**COX5B, Cytochrome c oxidase subunit 5B, mitochondrial, Felis catus**

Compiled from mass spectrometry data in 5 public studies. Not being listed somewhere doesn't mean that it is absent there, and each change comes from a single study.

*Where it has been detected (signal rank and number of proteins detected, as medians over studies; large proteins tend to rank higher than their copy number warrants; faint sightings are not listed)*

  skeletal muscle — rank 180 of 2100 (1 study)
  oocytes — rank 370 of 3200 (1 study)
  renal medulla — rank 420 of 2400 (1 study)
  heart — rank 200 of 530 (1 study)
  renal cortex — rank 730 of 2600 (1 study)
  brain — rank 700 of 1300 (1 study)